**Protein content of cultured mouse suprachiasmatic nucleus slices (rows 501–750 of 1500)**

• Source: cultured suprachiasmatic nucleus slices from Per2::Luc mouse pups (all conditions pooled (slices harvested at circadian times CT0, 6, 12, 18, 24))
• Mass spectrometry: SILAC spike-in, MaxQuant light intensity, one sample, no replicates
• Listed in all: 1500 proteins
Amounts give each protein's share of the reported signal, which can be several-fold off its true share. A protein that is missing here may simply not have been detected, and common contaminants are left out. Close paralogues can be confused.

501. Eif3a Eukaryotic translation initiation factor 3 subunit A [0.029%]
502. Calb2 Calretinin [0.029%]
503. Gda Guanine deaminase [0.029%]
504. Flot2 Flotillin-2 [0.029%]
505. Rpl13 Large ribosomal subunit protein eL13 [0.029%]
506. Gm2a Ganglioside GM2 activator [0.029%]
507. St13 Hsc70-interacting protein [0.029%]
508. Acaa2 3-ketoacyl-CoA thiolase, mitochondrial [0.029%]
509. Strap Serine-threonine kinase receptor-associated protein [0.029%]
510. Atp2b2 Plasma membrane calcium-transporting ATPase 2 [0.029%]
511. Uqcrfs1 Cytochrome b-c1 complex subunit Rieske, mitochondrial [0.029%]
512. Ly6h Lymphocyte antigen 6H [0.029%]
513. Acly ATP-citrate synthase [0.028%]
514. Dynll2/Dynll1 Dynein light chain 2, cytoplasmic [0.028%]
515. Slc32a1 Vesicular inhibitory amino acid transporter [0.028%]
516. Tuba4a Tubulin alpha-4A chain [0.028%]
517. Bphl Serine hydrolase BPHL [0.028%]
518. Myh9 Myosin-9 [0.028%]
519. Cox7a2 Cytochrome c oxidase subunit 7A2, mitochondrial [0.028%]
520. Rbmxl1/Rbmx RNA binding motif protein, X-linked-like-1 [0.028%]
521. Syp Synaptophysin [0.028%]
522. Rpl17 Large ribosomal subunit protein uL22 [0.028%]
523. Tmod2 Tropomodulin-2 [0.027%]
524. Psmb1 Proteasome subunit beta type-1 [0.027%]
525. Rps10 Small ribosomal subunit protein eS10 [0.027%]
526. Ndufs2 NADH dehydrogenase [ubiquinone] iron-sulfur protein 2, mitochondrial [0.027%]
527. Cyb5b Cytochrome b5 type B [0.027%]
528. Fscn1 Fascin [0.027%]
529. Ndrg1 Protein NDRG1 [0.027%]
530. Arf4 ADP-ribosylation factor 4 [0.027%]
531. Ddx3x ATP-dependent RNA helicase DDX3X [0.027%]
532. Rps25 Small ribosomal subunit protein eS25 [0.027%]
533. Ogdh 2-oxoglutarate dehydrogenase complex component E1 [0.027%]
534. Psmc3 26S proteasome regulatory subunit 6A [0.027%]
535. Hepacam Hepatic and glial cell adhesion molecule [0.027%]
536. Ndufs3 NADH dehydrogenase [ubiquinone] iron-sulfur protein 3, mitochondrial [0.027%]
537. Fth1 Ferritin heavy chain [0.027%]
538. Ipo5 Importin-5 [0.026%]
539. Atp5mf ATP synthase F(0) complex subunit f, mitochondrial [0.026%]
540. Nap1l1 Nucleosome assembly protein 1-like 1 [0.026%]
541. Uqcrb Cytochrome b-c1 complex subunit 7 [0.026%]
542. Hspa4l Heat shock 70 kDa protein 4L [0.026%]
543. Syngr3 Synaptogyrin-3 [0.026%]
544. Ap2m1 AP-2 complex subunit mu [0.026%]
545. Ahi1 Jouberin [0.026%]
546. C1qbp Complement component 1 Q subcomponent-binding protein, mitochondrial [0.026%]
547. Eef1b Elongation factor 1-beta [0.026%]
548. Ntm Neurotrimin [0.026%]
549. Atp6v1c1 V-type proton ATPase subunit C 1 [0.025%]
550. Nme1 Nucleoside diphosphate kinase A [0.025%]
551. Park7 Parkinson disease protein 7 homolog [0.025%]
552. Txnrd1 Thioredoxin reductase 1, cytoplasmic [0.025%]
553. Maoa Amine oxidase [flavin-containing] A [0.025%]
554. Snap25 Synaptosomal-associated protein 25 [0.025%]
555. Cyrib CYFIP-related Rac1 interactor B [0.025%]
556. Actr1b Beta-centractin [0.025%]
557. Hnrnpul2 Heterogeneous nuclear ribonucleoprotein U-like protein 2 [0.025%]
558. Avp/Oxt Vasopressin-neurophysin 2-copeptin [0.025%]
559. Thop1 Thimet oligopeptidase [0.025%]
560. Lonp1 Lon protease homolog, mitochondrial [0.025%]
561. Gnaq Guanine nucleotide-binding protein G(q) subunit alpha [0.024%]
562. Psip1 PC4 and SFRS1-interacting protein [0.024%]
563. Anp32a Acidic leucine-rich nuclear phosphoprotein 32 family member A [0.024%]
564. Cndp2 Cytosolic non-specific dipeptidase [0.024%]
565. Rplp2 Large ribosomal subunit protein P2 [0.024%]
566. Gmfb Glia maturation factor beta [0.024%]
567. Rpl5 Large ribosomal subunit protein uL18 [0.024%]
568. Gatd3 Glutamine amidotransferase-like class 1 domain-containing protein 3, mitochondrial [0.024%]
569. Rufy3 Protein RUFY3 [0.024%]
570. S100a6 Protein S100-A6 [0.024%]
571. Kif5b Kinesin-1 heavy chain [0.024%]
572. Serpinh1 Serpin H1 [0.024%]
573. Acot1 Acyl-coenzyme A thioesterase 1 [0.024%]
574. Arpc3 Actin-related protein 2/3 complex subunit 3 [0.024%]
575. Eci1 Enoyl-CoA delta isomerase 1, mitochondrial [0.023%]
576. Nap1l4 Nucleosome assembly protein 1-like 4 [0.023%]
577. Letm1 Mitochondrial proton/calcium exchanger protein [0.023%]
578. Hnrnpab Heterogeneous nuclear ribonucleoprotein A/B [0.023%]
579. Pnp Purine nucleoside phosphorylase [0.023%]
580. Tppp Tubulin polymerization-promoting protein [0.023%]
581. Ckap5 Cytoskeleton-associated protein 5 [0.023%]
582. Hexb Beta-hexosaminidase subunit beta [0.023%]
583. Lrpprc Leucine-rich PPR motif-containing protein, mitochondrial [0.023%]
584. Rpl38 Large ribosomal subunit protein eL38 [0.023%]
585. Erh Enhancer of rudimentary homolog [0.023%]
586. Ndufv1 NADH dehydrogenase [ubiquinone] flavoprotein 1, mitochondrial [0.023%]
587. Septin9 Septin-9 [0.023%]
588. Pcbp1 Poly(rC)-binding protein 1 [0.023%]
589. Atp5mk ATP synthase F(0) complex subunit k, mitochondrial [0.023%]
590. Psmb6 Proteasome subunit beta type-6 [0.023%]
591. Gsn Gelsolin [0.023%]
592. Alg2 Alpha-1,3/1,6-mannosyltransferase ALG2 [0.023%]
593. Gpx1 Glutathione peroxidase 1 [0.023%]
594. Rpl27 Large ribosomal subunit protein eL27 [0.023%]
595. Pam Peptidyl-glycine alpha-amidating monooxygenase [0.023%]
596. Sorbs1 Sorbin and SH3 domain-containing protein 1 [0.023%]
597. Acadm Medium-chain specific acyl-CoA dehydrogenase, mitochondrial [0.022%]
598. Hsd17b10 3-hydroxyacyl-CoA dehydrogenase type-2 [0.022%]
599. Atox1 Copper transport protein ATOX1 [0.022%]
600. Prkar2a cAMP-dependent protein kinase type II-alpha regulatory subunit [0.022%]
601. Aldh1a1 Aldehyde dehydrogenase 1A1 [0.022%]
602. Actn1 Alpha-actinin-1 [0.021%]
603. Slc1a4 Neutral amino acid transporter A [0.021%]
604. Rpl19 Large ribosomal subunit protein eL19 [0.021%]
605. Bin1 Myc box-dependent-interacting protein 1 [0.021%]
606. Dctn1 Dynactin subunit 1 [0.021%]
607. Rpl18 Large ribosomal subunit protein eL18 [0.021%]
608. Rpl10/Rpl10l Large ribosomal subunit protein uL16 [0.021%]
609. Pdxp Chronophin [0.021%]
610. Tardbp TAR DNA-binding protein 43 [0.021%]
611. Mat2a S-adenosylmethionine synthase isoform type-2 [0.021%]
612. Prep Prolyl endopeptidase [0.021%]
613. Suclg1 Succinate--CoA ligase [ADP/GDP-forming] subunit alpha, mitochondrial [0.021%]
614. Cops2 COP9 signalosome complex subunit 2 [0.021%]
615. Mtpn Myotrophin [0.021%]
616. Naca Nascent polypeptide-associated complex subunit alpha [0.021%]
617. Acadsb Short/branched chain specific acyl-CoA dehydrogenase, mitochondrial [0.021%]
618. Prkacb cAMP-dependent protein kinase catalytic subunit beta [0.021%]
619. Snrpd2 Small nuclear ribonucleoprotein Sm D2 [0.021%]
620. Pak1 Serine/threonine-protein kinase PAK 1 [0.021%]
621. Psmd1 26S proteasome non-ATPase regulatory subunit 1 [0.021%]
622. Fkbp3 Peptidyl-prolyl cis-trans isomerase FKBP3 [0.021%]
623. Srsf2 Serine/arginine-rich splicing factor 2 [0.021%]
624. Rps17 Small ribosomal subunit protein eS17 [0.02%]
625. Chchd3 MICOS complex subunit Mic19 [0.02%]
626. Rpl13a Large ribosomal subunit protein uL13 [0.02%]
627. Rps21 Small ribosomal subunit protein eS21 [0.02%]
628. Rpl24 Large ribosomal subunit protein eL24 [0.02%]
629. Lin7c/Lin7a Protein lin-7 homolog C [0.02%]
630. Erp29 Endoplasmic reticulum resident protein 29 [0.02%]
631. Atp5f1d ATP synthase F(1) complex subunit delta, mitochondrial [0.02%]
632. Decr1 2,4-dienoyl-CoA reductase [(3E)-enoyl-CoA-producing], mitochondrial [0.02%]
633. Erlin2 Erlin-2 [0.02%]
634. Mapt Microtubule-associated protein tau [0.02%]
635. Srsf7 Serine/arginine-rich splicing factor 7 [0.02%]
636. Npc2 NPC intracellular cholesterol transporter 2 [0.02%]
637. Atp6v0d1 V-type proton ATPase subunit d 1 [0.02%]
638. Dpysl4 Dihydropyrimidinase-related protein 4 [0.02%]
639. Cmas N-acylneuraminate cytidylyltransferase [0.02%]
640. Rap1a Ras-related protein Rap-1A [0.02%]
641. Srsf1 Serine/arginine-rich splicing factor 1 [0.02%]
642. Scarb2 Lysosome membrane protein 2 [0.02%]
643. Prps1 Ribose-phosphate pyrophosphokinase 1 [0.02%]
644. Rdx Radixin [0.019%]
645. Rpl9 Large ribosomal subunit protein uL6 [0.019%]
646. Lsamp Limbic system-associated membrane protein [0.019%]
647. Impa1 Inositol monophosphatase 1 [0.019%]
648. Mpc2 Mitochondrial pyruvate carrier 2 [0.019%]
649. Ap2a2 AP-2 complex subunit alpha-2 [0.019%]
650. Elavl1 ELAV-like protein 1 [0.019%]
651. Plpp3 Phospholipid phosphatase 3 [0.019%]
652. Acox1 Peroxisomal acyl-coenzyme A oxidase 1 [0.019%]
653. Adh5 Alcohol dehydrogenase class-3 [0.019%]
654. Psmd3 26S proteasome non-ATPase regulatory subunit 3 [0.019%]
655. Cadm1 Cell adhesion molecule 1 [0.019%]
656. Dnpep Aspartyl aminopeptidase [0.019%]
657. Gad1 Glutamate decarboxylase 1 [0.019%]
658. Igfbp5 Insulin-like growth factor-binding protein 5 [0.019%]
659. Trim28 Transcription intermediary factor 1-beta [0.019%]
660. Sars1 Serine--tRNA ligase, cytoplasmic [0.019%]
661. Sec31a Protein transport protein Sec31A [0.019%]
662. Psmd5 26S proteasome non-ATPase regulatory subunit 5 [0.019%]
663. Fis1 Mitochondrial fission 1 protein [0.018%]
664. Psma3 Proteasome subunit alpha type-3 [0.018%]
665. Psma4 Proteasome subunit alpha type-4 [0.018%]
666. Nfasc Neurofascin [0.018%]
667. Pspc1 Paraspeckle component 1 [0.018%]
668. Suclg2 Succinate--CoA ligase [GDP-forming] subunit beta, mitochondrial [0.018%]
669. Nucb1 Nucleobindin-1 [0.018%]
670. Cirbp Cold-inducible RNA-binding protein [0.018%]
671. Myo5a Unconventional myosin-Va [0.018%]
672. Gns N-acetylglucosamine-6-sulfatase [0.018%]
673. Itpa Inosine triphosphate pyrophosphatase [0.018%]
674. Lta4h Leukotriene A-4 hydrolase [0.018%]
675. Camk2d Calcium/calmodulin-dependent protein kinase type II subunit delta [0.018%]
676. Pcyox1 Prenylcysteine oxidase 1 [0.018%]
677. Tmed10 Transmembrane emp24 domain-containing protein 10 [0.018%]
678. Gars1 Glycine--tRNA ligase [0.018%]
679. Itgb1 Integrin beta-1 [0.018%]
680. Dpysl5 Dihydropyrimidinase-related protein 5 [0.018%]
681. Iars2 Isoleucine--tRNA ligase, mitochondrial [0.017%]
682. Sec22b Vesicle-trafficking protein SEC22b [0.017%]
683. Mapk3 Mitogen-activated protein kinase 3 [0.017%]
684. Acsl3 Fatty acid CoA ligase Acsl3 [0.017%]
685. Tln1 Talin-1 [0.017%]
686. Rab5a Ras-related protein Rab-5A [0.017%]
687. Slc25a11 Mitochondrial 2-oxoglutarate/malate carrier protein [0.017%]
688. Tsn Translin [0.017%]
689. Crk Adapter molecule crk [0.017%]
690. Prmt1 Protein arginine N-methyltransferase 1 [0.017%]
691. Psmb4 Proteasome subunit beta type-4 [0.017%]
692. Glod4 Glyoxalase domain-containing protein 4 [0.017%]
693. Macroh2a2 Core histone macro-H2A.2 [0.017%]
694. Ndufb10 NADH dehydrogenase [ubiquinone] 1 beta subcomplex subunit 10 [0.017%]
695. Usp14 Ubiquitin carboxyl-terminal hydrolase 14 [0.017%]
696. Pitpna Phosphatidylinositol transfer protein alpha isoform [0.017%]
697. Akr1b1 Aldo-keto reductase family 1 member B1 [0.017%]
698. Sdhb Succinate dehydrogenase [ubiquinone] iron-sulfur subunit, mitochondrial [0.017%]
699. Ap1b1 AP-1 complex subunit beta-1 [0.017%]
700. Hint2 Adenosine 5'-monophosphoramidase HINT2 [0.017%]
701. Snrnp200 U5 small nuclear ribonucleoprotein 200 kDa helicase [0.017%]
702. Cyc1 Cytochrome c1, heme protein, mitochondrial [0.017%]
703. H1-0 Histone H1.0 [0.017%]
704. Plp1 Myelin proteolipid protein [0.017%]
705. Lamp1 Lysosome-associated membrane glycoprotein 1 [0.017%]
706. Me2 NAD-dependent malic enzyme, mitochondrial [0.017%]
707. Gng3 Guanine nucleotide-binding protein G(I)/G(S)/G(O) subunit gamma-3 [0.017%]
708. Psmb3 Proteasome subunit beta type-3 [0.016%]
709. Ctbp1 C-terminal-binding protein 1 [0.016%]
710. Hap1 Huntingtin-associated protein 1 [0.016%]
711. Ddb1 DNA damage-binding protein 1 [0.016%]
712. Uso1 General vesicular transport factor p115 [0.016%]
713. Psmd13 26S proteasome non-ATPase regulatory subunit 13 [0.016%]
714. Naxe NAD(P)H-hydrate epimerase [0.016%]
715. Rab31/Rab22a Ras-related protein Rab-31 [0.016%]
716. Cmpk1 UMP-CMP kinase [0.016%]
717. Ndufa9 NADH dehydrogenase [ubiquinone] 1 alpha subcomplex subunit 9, mitochondrial [0.016%]
718. Rps5 Small ribosomal subunit protein uS7 [0.016%]
719. Mlec Malectin [0.016%]
720. Ssr4 Translocon-associated protein subunit delta [0.016%]
721. Dlg1 Disks large homolog 1 [0.016%]
722. Rbp1 Retinol-binding protein 1 [0.016%]
723. Myl12b/Myl9 Myosin regulatory light chain 12B [0.016%]
724. Manf Mesencephalic astrocyte-derived neurotrophic factor [0.016%]
725. Rps24 Small ribosomal subunit protein eS24 [0.016%]
726. Crkl Crk-like protein [0.016%]
727. Hnrnpf Heterogeneous nuclear ribonucleoprotein F [0.016%]
728. Cttn Src substrate cortactin [0.016%]
729. Csnk2a1 Casein kinase II subunit alpha [0.015%]
730. Hadh Hydroxyacyl-coenzyme A dehydrogenase, mitochondrial [0.015%]
731. Psmc2 26S proteasome regulatory subunit 7 [0.015%]
732. Stx12 Syntaxin-12 [0.015%]
733. Atp6v1d V-type proton ATPase subunit D [0.015%]
734. Hmox1 Heme oxygenase 1 [0.015%]
735. Prpf19 Pre-mRNA-processing factor 19 [0.015%]
736. Eif4g1 Eukaryotic translation initiation factor 4 gamma 1 [0.015%]
737. Nsfl1c NSFL1 cofactor p47 [0.015%]
738. Mccc1 Methylcrotonoyl-CoA carboxylase subunit alpha, mitochondrial [0.015%]
739. Ppp1cc Serine/threonine-protein phosphatase PP1-gamma catalytic subunit [0.015%]
740. Lamp2 Lysosome-associated membrane glycoprotein 2 [0.015%]
741. Ak1 Adenylate kinase isoenzyme 1 [0.015%]
742. Asah1 Acid ceramidase [0.015%]
743. Arl3 ADP-ribosylation factor-like protein 3 [0.015%]
744. Niban2 Protein Niban 2 [0.015%]
745. Eif3b Eukaryotic translation initiation factor 3 subunit B [0.015%]
746. Gatm Glycine amidinotransferase, mitochondrial [0.015%]
747. Ddx17 Probable ATP-dependent RNA helicase DDX17 [0.015%]
748. Ptbp1 Polypyrimidine tract-binding protein 1 [0.015%]
749. Psma2 Proteasome subunit alpha type-2 [0.015%]
750. Acad9 Complex I assembly factor ACAD9, mitochondrial [0.015%]